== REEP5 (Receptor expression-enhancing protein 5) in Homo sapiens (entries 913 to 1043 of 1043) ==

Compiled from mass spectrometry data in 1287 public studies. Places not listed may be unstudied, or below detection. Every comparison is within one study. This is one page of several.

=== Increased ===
doxycycline-induced EWSR1-FLI1 knockdown vs untreated — human RD-ES Ewing sarcoma cells with doxycycline-inducible EWSR1-FLI1 shRNA — 1.7× (n=3)
day 8 vs day 0 of neuronal induction, 2D culture — human ReNcell neural stem cells differentiated into neurons — 2.2× (n=2)
day 18 vs day 0 of neuronal induction, 2D culture — human ReNcell neural stem cells differentiated into neurons — 3.2× (n=2)
retinoic acid in 10% FBS for 6 days vs undifferentiated — human SH-SY5Y neuroblastoma cells — 2.8× (n=3)
retinoic acid then retinoic acid plus TPA in 10% FBS for 6 days vs undifferentiated — human SH-SY5Y neuroblastoma cells — 2.7× (n=3)
retinoic acid in 3% FBS for 6 days vs undifferentiated — human SH-SY5Y neuroblastoma cells — 1.9× (n=3)
differentiation for 10 days vs undifferentiated, wild type — human SH-SY5Y neuroblastoma cells — 2.1× (n=3)
abrocitinib 4 weeks vs before treatment, lesional skin — skin tape strips from adults with moderate-to-severe atopic dermatitis, abrocitinib arm — 5.1× (n=11)
MZ1-resistant vs parental — human SUM159 breast cancer cells — 2.1× (n=4)
PMA-differentiated M0 macrophages vs undifferentiated THP-1 monocytes — PMA-differentiated human THP-1 macrophages vs human THP-1 cells — 2.2× (n=3)
2% DMSO vs N2B27 medium without DMSO — human naive pluripotent stem cells differentiated in 2D culture toward trophectoderm — 1.9×
TBXT-inhibiting DARPin D4 vs control DARPin E3_5, both with non-targeting sgRNA — human UM-Chor1 chordoma cells expressing Cas9 — 1.6× (n=3)
TBXT-inhibiting DARPin D4 vs control DARPin E3_5, both with IGFBP3 knockout — human UM-Chor1 chordoma cells expressing Cas9 — 1.5× (n=3)
1 nM R1881 for 14 h vs DMSO — human VCaP prostate cancer cells after 2 days in hormone-deprived medium — 1.5× (n=3)
severe obesity vs non-obese controls — visceral abdominal adipose tissue of adults — 2.3× (n=16)
aging vs control — human WI-38 fibroblast cells — 2×

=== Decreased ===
22Rv1 prostate cancer cells vs benign RWPE-1 cells, both in MEM — human 22Rv1 prostate cancer cells vs human RWPE-1 benign prostate epithelial cells — 2.5× (n=3)
HIV-1 and SARS-CoV-2 co-infection vs mock — primary human brain astrocytes cultured from healthy cortical tissue — 1.5× (n=3)
ARDS vs healthy control — sorted CD14++CD16- classical blood monocytes of adults — 3.3× (n=4)
BT-549 triple-negative breast cancer cells vs non-tumorigenic MCF-10A cells — human BT-549 breast cancer cells vs human MCF-10A breast epithelial cells — 2.8× (n=9)
3D culture vs 2D culture — human C3A hepatocellular carcinoma cells — 1.7× (n=3)
SARS-CoV-2 infection (24 h) vs mock — human Calu-3 cells — 1.3× (n=3)
hESC-macrophage engraftment vs no macrophages, day 3 — engineered cardiac microtissues from human embryonic stem cell-derived cardiomyocytes and fibroblasts — 1.5× (n=7)
colon tumour vs non-tumour mucosa — extracellular vesicles isolated from the interstitium of human colon tissue — 1.9× (n=10)
primary colorectal carcinoma vs normal adjacent mucosa — colon tissue of patients with metastatic colorectal cancer — 3× (n=4)
Torin vs DMSO — cultured human cells (FamC set) — 1.4× (n=4)
embryoid bodies vs iPSCs — embryoid bodies differentiated from human hi12 iPSCs vs human hi12 induced pluripotent stem cells — 1.5× (n=3)
eosinophilic esophagitis vs healthy control — esophageal epithelial biopsies from adults — 2.2× (n=10)
neoplastic parenchyma vs histologically healthy acinar parenchyma — microdissected parenchymal regions of pancreas from pancreatic ductal adenocarcinoma patients — 2.6× (n=9)
invasive carcinoma vs FOXJ1-negative epithelium — laser-microdissected epithelial cells from human fallopian tube lesions and high-grade serous carcinoma — 2.3× (n=6)
AAV5 triple transfection (72 h) vs mock transfection — human FreeStyle 293-F (HEK293) suspension cells — 1.6× (n=3)
YME1L siRNA vs control siRNA, in wild type — mitochondria isolated from human HEK293 cells — 1.5× (n=3)
HNF4A DNA-binding domain deletion vs wild type, at day 9 — hepatic progenitor cells (day 9 of differentiation) derived from human embryonic stem cells — 1.6× (n=4)
25 µM mitragynine (24 h) vs DMSO vehicle — human HT-29 colorectal adenocarcinoma cells — 1.6× (n=5)
MERS-CoV infection (24 h) vs mock — human Huh7 hepatoma cells — 1.5× (n=3)
day 4 vs day 0 of neuronal differentiation — H9 human embryonic stem cells differentiating into induced neurons by NGN2 induction — 1.3× (n=2)
day 6 vs day 0 of neuronal differentiation — H9 human embryonic stem cells differentiating into induced neurons by NGN2 induction — 1.3× (n=2)
day 8 vs day 0 of neuronal differentiation — H9 human embryonic stem cells differentiating into induced neurons by NGN2 induction — 1.5× (n=2)
day 10 vs day 0 of neuronal differentiation — H9 human embryonic stem cells differentiating into induced neurons by NGN2 induction — 1.5× (n=2)
iPSC 201B7 vs parental dermal fibroblasts — human induced pluripotent stem cells 201B7 vs human dermal fibroblasts HDF1388 in culture — 2.9× (n=3)
passage 0 vs day 17 of differentiation — human induced pluripotent stem cells differentiated into keratinocytes in culture — 2× (n=5)
IFNγ plus LPS vs IL-4 (48 h) — macrophages differentiated from human induced pluripotent stem cells — 1.8× (n=3)
HSV-1 (MOI 1, 5 days) vs mock infection — human iPSC-derived (KOLF2.1J) neurons differentiated for 21 days — 1.9× (n=3)
day 34 vs day 22 of differentiation — kidney organoids differentiated from human induced pluripotent stem cells — 1.7× (n=3)
hepatocellular carcinoma tumor vs adjacent non-tumor tissue — liver tissue from patients with hepatocellular carcinoma — 1.9× (n=124)
LNCaP prostate cancer cells vs benign RWPE-1 cells, both in MEM — human LNCaP prostate cancer cells vs human RWPE-1 benign prostate epithelial cells — 2× (n=3)
large cell neuroendocrine carcinoma vs adenocarcinoma — early-stage non-small cell lung cancer tumours — 1.3× (n=10)
MDA-MB-231 triple-negative breast cancer cells vs non-tumorigenic MCF-10A cells — human MDA-MB-231 breast cancer cells vs human MCF-10A breast epithelial cells — 1.5× (n=9)
formalin-fixed paraffin-embedded vs fresh frozen preservation — WHO grade I meningioma tumour tissue from patients — 2.9× (n=8)
pomalidomide (24 h) vs DMSO — human MM.1S multiple myeloma cells — 1.4× (n=2)
dexamethasone plus spironolactone 10 µM vs solvent control — human MM1.S multiple myeloma cells — 1.5× (n=4)
100 nM crenolanib vs DMSO control — human MOLM-14 acute myeloid leukemia cells — 1.7× (n=3)
100 nM crenolanib vs DMSO control — extracellular vesicles secreted by human MOLM-14 acute myeloid leukemia cells — 1.4× (n=3)
baicalein vs control, both stimulated with TGF-β1 — human MRC-5 lung fibroblast cells — 1.7× (n=3)
radioresistant OE33R vs parental radiosensitive OE33P — human OE33 oesophageal adenocarcinoma cells — 1.7× (n=4)
acinar cell carcinoma vs normal — formalin-fixed paraffin-embedded pancreas tissue from people — 2.1× (n=9)
pancreatoblastoma vs normal — formalin-fixed paraffin-embedded pancreas tissue from people — 4.3× (n=9)
pancreatic ductal adenocarcinoma vs normal — formalin-fixed paraffin-embedded pancreas tissue from people — 3.5× (n=9)
PC3 prostate cancer cells vs benign RWPE-1 cells, both in MEM — human PC3 prostate cancer cells vs human RWPE-1 benign prostate epithelial cells — 2.1× (n=3)
SiO2 nanoparticles (25 µg/mL, 48 h) vs untreated — conditioned medium of term human placental explants — quantified only in untreated (n=4)
signet ring carcinoma cells vs non-cancerous epithelial cells — laser-microdissected cells from formalin-fixed prostate tissue of a patient with signet ring cell carcinoma — 1.7× (n=3)
STAU1 knockdown vs control — human RD embryonal rhabdomyosarcoma cells — 1.6× (n=3)
48 h after enzymatic dissociation vs undissociated monolayer — human induced pluripotent stem cell-derived retinal pigment epithelium monolayers — 1.5× (n=3)
7 days after wounding vs 1 day after wounding — full-thickness skin biopsies from leg wounds of healthy older adults — 1.3× (n=14)
periprosthetic joint infection vs non-infectious arthroplasty failure — sonicate fluid from arthroplasty components removed at revision surgery from people — 1.7× (n=24)
SW620 vs SW480 cells — human SW620 colorectal adenocarcinoma cells vs human SW480 colorectal adenocarcinoma cells — 1.5× (n=3)
DON plus prostratin vs untreated — human U1 promonocytic cells latently infected with HIV-1 — 1.3× (n=3)
U266 EVs vs MM.1s EVs — extracellular vesicles from human U266 multiple myeloma cells vs extracellular vesicles from human MM.1s multiple myeloma cells — 5.8× (n=3)
DON vs untreated — human U937 promonocytic cells — 1.6× (n=3)
DON plus prostratin vs untreated — human U937 promonocytic cells — 2× (n=3)

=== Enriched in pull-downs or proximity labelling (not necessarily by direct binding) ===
STA-181 probe vs DMSO — avidin pull-downs of clicked proteomes from human A549 cells — quantified only in probe (n=4)
calnexin-HA pull-down vs untagged-cell pull-down, mock-infected — anti-HA pull-downs of ER-enriched post-mitochondrial fractions from human A549 cells — 7.2× (n=6)
3xFLAG-AMBRA1 pull-down vs 3xFLAG alone — anti-FLAG pull-downs from human BT-16 atypical teratoid rhabdoid tumor cells — quantified only in BT16 AMBRA1 (n=5)
nanoparticle set A enrichment vs no nanoparticles — human cerebrospinal fluid peptides in the flow-through of mixed-mode anion exchange glycopeptide enrichment — quantified only in Nanoparticle A (n=2)
GFP-METTL9 pull-down vs GFP alone — GFP-Trap pull-downs from human HEK-293 T-REx Flp-In cells — quantified only in GFP-METTL9 (n=3)
TurboID-CFTR WT pull-down vs non-transfected cells — streptavidin pull-downs of biotinylated proteins from human HEK293 cells — quantified only in TurboID-CFTR WT (n=4)
RIPK2-miniTurbo pull-down vs GFP-miniTurbo, both DMSO — streptavidin pull-downs of miniTurbo proximity labelling in human Flp-In T-REx 293 cells — 2.5× (n=3)
Strep-tagged ubiquitin pull-down vs empty beads — Strep-Tactin pull-downs from human HEK293T whole cell extract — quantified only in Ub wild type (n=3)
ZDHHC20(Y181G) vs wild-type ZDHHC20, both labelled with 18-Bz probe — probe-labelled, click-enriched proteins from human HEK293T cells overexpressing ZDHHC20 — 2.2× (n=4)
with hydroxylamine vs without hydroxylamine — acyl-biotin exchange pull-downs from human HEK293T cells — 29× (n=2)
alk-16 labelling vs DMSO, both hydroxylamine eluted — click chemistry streptavidin pull-downs (hydroxylamine eluted) from human HEK293T cells — quantified only in alk-16 (n=3)
FLAG-USP19 pull-down vs FLAG-MXRA8 pull-down — anti-FLAG pull-downs from human HEK293T cells — 3.1× (n=4)
FICD-FLAG pull-down vs untagged FICD control — anti-FLAG pull-downs from human HEK293T cells co-expressing FICD and PLD3 — quantified only in FICD-FLAG bait (n=3)
ER-tag anti-HA IP vs control-tag IP — human HEK293T cells expressing EMC3-mScarlet epitope-tag constructs — 28× (n=3)
TurboID-TMEM120A vs TurboID-NES — streptavidin pull-downs from ER membrane fractions of human HEK293T cells treated with oleic acid — 9.5× (n=3)
WEL028 (1 µM, 48 h) probe pull-down vs DMSO vehicle, FES S700C knock-in — WEL028 probe streptavidin pull-downs from human HL-60 cells differentiated towards macrophages with PMA (16 nM, 48 h) — quantified only in S700C WEL028 (n=3)
IRE1α-TurboID vs V5-TurboID control, both with tunicamycin — streptavidin pull-downs of biotinylated proteins from human HMC-1.2 mast cell leukemia cells expressing IRE1α-TurboID vs streptavidin pull-downs of biotinylated proteins from human HMC-1.2 mast cell leukemia cells expressing V5-TurboID — quantified only in IRE1a TM (n=3)
STA-181 probe vs DMSO — avidin pull-downs of clicked proteomes from human MCF7 breast cancer cells — quantified only in MCF7 probe (n=4)
Flag-UBL3 pull-down vs Flag empty vector — anti-FLAG pull-downs from human MDA-MB-231 cells — 25× (n=3)
STA-181 probe vs DMSO — avidin pull-downs of clicked proteomes from human MDA-MB-468 breast cancer cells — 10× (n=4)
673A-MA probe pull-down vs DMSO no-probe control — streptavidin pull-downs from human cells with doxycycline-induced NRAS Q61R expression after 14 days of senescence induction — 9.9× (n=4)
probe 2 vs Navtemadlin alone without probe — streptavidin-enriched proteins from human SJSA-1 cells photo-crosslinked with clickable probes — 2.6× (n=4)
OB-b3 probe (1 µM) vs null probe (20 µM) — biotin-azide Neutravidin pull-downs of photo-crosslinked probe-labelled proteins from human SJSA-1 cells — 3.6× (n=4)
OP-1 probe (10 µM) vs null probe (20 µM) — biotin-azide Neutravidin pull-downs of photo-crosslinked probe-labelled proteins from human SJSA-1 cells — 2.1× (n=4)
PP-2 probe (5 µM) vs null probe (20 µM) — biotin-azide Neutravidin pull-downs of photo-crosslinked probe-labelled proteins from human SJSA-1 cells — 3.6× (n=4)
NS2A BioID vs negative control — BioID proximity-labelled proteins from human T-REx HEK293 cells — 9× (n=3)
NS4A BioID vs negative control — BioID proximity-labelled proteins from human T-REx HEK293 cells — 7.9× (n=4)
NS4B BioID vs negative control — BioID proximity-labelled proteins from human T-REx HEK293 cells — 7.4× (n=4)

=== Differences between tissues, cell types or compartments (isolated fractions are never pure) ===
embryonal carcinoma cells vs foreskin fibroblasts — Homo sapiens — 2.4× lower (n=3)
anion exchange late peak vs protein extract — guanidine-HCl extracts of thoracic aortic aneurysm tissue from patients — 2.8× higher (n=4)
heparin cation exchange peak vs protein extract — guanidine-HCl extracts of thoracic aortic aneurysm tissue from patients — 2.7× higher (n=4)
blood outgrowth endothelial cells vs umbilical vein endothelial cells, both untreated — Homo sapiens — 1.9× higher (n=3)
density fraction 4 (endo-lysosomal-enriched EVs) vs fraction 1 (plasma membrane-enriched EVs) — extracellular vesicles isolated by density gradient from postmortem brain tissue of individuals with Alzheimer's disease — 1.7× higher (n=8)
membrane/organelle fraction vs cytosol, resting cells — Homo sapiens CD4+ T cells — 4.5× higher (n=3)
isolated cerebral vessels vs bulk cortical tissue — cortical brain tissue of healthy adult humans — 6.2× higher (n=4)
embryonic stem cells vs foreskin fibroblasts — Homo sapiens — 3.1× lower (n=3)
fibroblasts vs embryonic stem cells — Homo sapiens — 1.7× higher (n=3)
fibroblastic foci vs IPF alveoli — laser-capture microdissected formalin-fixed lung tissue from humans — 6.7× higher (n=12)
foreskin fibroblasts vs H9 embryonic stem cells — Homo sapiens — 2.1× higher (n=3)
foreskin fibroblasts vs HS980 embryonic stem cells — Homo sapiens — 2× higher (n=3)
nuclear fraction vs cytoplasmic fraction — Homo sapiens HEK293F cells — quantified only in cytoplasm input (n=4)
HLE cells vs PH5CH hepatocytes — Homo sapiens — 2.2× higher (n=3)
HUVECs vs iPSCs — Homo sapiens — 3.7× higher (n=3)
KURAMOCHI vs OVSAHO cells — Homo sapiens — 2.7× lower (n=6)
KURAMOCHI vs NIHOVCAR3 cells — Homo sapiens — 1.9× lower (n=6)
KURAMOCHI vs CAOV3 cells — Homo sapiens — 2.9× lower (n=6)
CD44-negative GLAST-negative oligodendrocyte-like cells vs CD44-positive GLAST-positive astrocyte-like cells — sorted cells of the IDH1-mutant astrocytoma-derived line LGG275 after growth factor withdrawal — 2.8× lower (n=3)
liver sinusoidal endothelial cells vs hepatocytes — Homo sapiens — 2.6× lower (n=3)
MoVes vs small EVs — extracellular vesicles from human MDA-MB-231 breast cancer cells — 3.4× higher (n=3)
monocytes vs CD8+ T cells — Homo sapiens — 1.9× higher (n=4)
hSYN1::dTomato+ neurons vs SOX2::EGFP+ progenitors at day 40 — Homo sapiens — 2.2× higher (n=3)
ductal organoids vs exocrine tissue — Homo sapiens — 4.4× lower (n=2)
islets vs exocrine tissue, non-pregnant — Homo sapiens — 1.5× lower (n=6)
stroma vs tumor epithelium — Homo sapiens — 2.1× lower (n=15)
PC3 vs 22RV1 cells, both vehicle controls in full medium — Homo sapiens — 3.1× lower (n=2)
large EVs vs small EVs, both from non-demented controls — Homo sapiens prefrontal cortex — 6.5× lower (n=3, technical repeats)
regulatory T cells vs conventional CD4+ T cells — Homo sapiens — 2× higher (n=3)
RKO cells vs iPSCs — Homo sapiens — 1.8× higher (n=3)
SCC-25 cells vs HSC-6 cells — Homo sapiens — 3× higher (n=3)
whole adipose tissue vs stromal vascular fraction — Homo sapiens — 1.5× lower (n=7)

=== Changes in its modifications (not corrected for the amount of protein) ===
K157 ubiquitination (GlyGly-Lys) (Q00765): SARS-CoV-2 infection (24 h) vs mock — human A549-ACE2 cells — 2.8× higher (n=4)